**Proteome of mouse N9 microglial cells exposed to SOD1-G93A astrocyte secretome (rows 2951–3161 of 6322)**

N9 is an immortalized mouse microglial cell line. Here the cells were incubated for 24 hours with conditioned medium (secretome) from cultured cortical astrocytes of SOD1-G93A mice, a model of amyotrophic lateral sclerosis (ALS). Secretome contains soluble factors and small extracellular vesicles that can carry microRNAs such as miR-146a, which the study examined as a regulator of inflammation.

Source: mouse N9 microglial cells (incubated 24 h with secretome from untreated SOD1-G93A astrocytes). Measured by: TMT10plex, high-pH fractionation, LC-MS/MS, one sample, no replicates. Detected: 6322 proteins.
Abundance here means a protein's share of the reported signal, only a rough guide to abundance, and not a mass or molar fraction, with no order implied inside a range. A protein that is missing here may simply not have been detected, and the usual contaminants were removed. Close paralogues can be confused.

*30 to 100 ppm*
* Aatf
* ABI1
* Acp2
* Actr1a
* Adar
* Add1
* Add3
* Ado
* AHNAK2
* Aif1
* Aim2
* Akr1b8
* Als2
* Ankrd52
* Ap1g2
* AP4B1
* Apip
* Arap3
* Arf5
* ARHGAP35
* Arhgef12
* ASAP1
* Atad1
* Atg3
* ATPAF2
* Babam2
* BC035947
* BCAS3
* BLM
* Bop1
* Bpnt2
* Brk1
* BTF3L4
* Casp3
* CBLB
* Ccz1
* CDIPT
* Cenpv
* Champ1
* CHP1
* CHUK
* Clcn7
* CNOT4
* COMMD2
* COMMD7
* Cops8
* Coq6
* Cr1l
* Crbn
* Ctdspl2
* Ctu2
* Dad1
* Daglb
* Dcaf11
* Ddx31
* Ddx50
* DENND4B
* Dpcd
* Dph1
* Dtd2
* EIF2AK4
* ENO2
* Epn1
* Eya3
* Faf1
* Fastkd2
* Fbn1
* Fcsk
* Fhip2a
* Flad1
* FTL1
* Gatd3
* Gbe1
* Gm45140
* Gmppb
* Golga3
* GOLPH3L
* Grn
* Guk1
* Hacd2
* Hcfc2
* Heatr6
* HERC1
* Hira
* Hpgds
* Hspa1b
* Ibtk
* Ifrd1
* Ints4
* Ints5
* IQSEC1
* IRAK4
* IRF5
* Kat7
* Kdsr
* KLHDC4
* Kyat3
* Lrrc58
* Lsm2
* LSM4
* Lsm8
* MAN2C1
* Map2k4
* MAP3K2
* MAP4K4
* MAPRE2
* Memo1
* MEN1
* Mfge8
* Mkln1
* Mphosph8
* MTA1
* Mtch1
* Mtr
* NABP2
* NAGK
* Ncdn
* Ndufa7
* Ndufaf2
* Ndufaf7
* Nfat5
* NFU1
* NIP7
* Nipsnap2
* NIT1
* Nol9
* Npepl1
* Nsd2
* Nup58
* OBFC1
* Opa3
* OSBPL9
* PARVB
* Pelo
* Pex11b
* Pex5
* PGS1
* PHLDB1
* Phyh
* Piezo1
* PIGN
* PIP4K2B
* Polr2c
* Ppp1ca
* Prkra
* Prmt3
* Pspc1
* Ptma
* Pum1
* Qrsl1
* Rab24
* Rab6a
* Rabl6
* Rbbp6
* RBM3
* RBM6
* RGS18
* RHEB
* Rngtt
* Rpp30
* Rps15
* Rps25
* Rps6kb1
* Rrp7a
* S100a1
* SACS
* SDAD1
* Sec16a
* Sf3b4
* SH3GL1
* SIRT1
* Slc25a25
* Slc38a2
* Slc39a10
* Slc5a3
* Smg8
* Snrpb
* Snrpg
* SNX12
* Sorcs2
* SRA1
* STARD3
* STAT2
* Strbp
* Taf5l
* TAMM41
* Taok2
* Tap2
* Tars3
* TATDN1
* Tbca
* TDRD7
* Tmem109
* TNFAIP2
* Tubb5
* Tubgcp3
* UBAP2
* UBR7
* Ubxn1
* UPF3B
* Uqcrq
* USP16
* Utp14a
* Wdfy1
* Wdr89
* Wdr91
* Wls
* YLPM1
* Zfyve1
* ZMYND8
* Zwint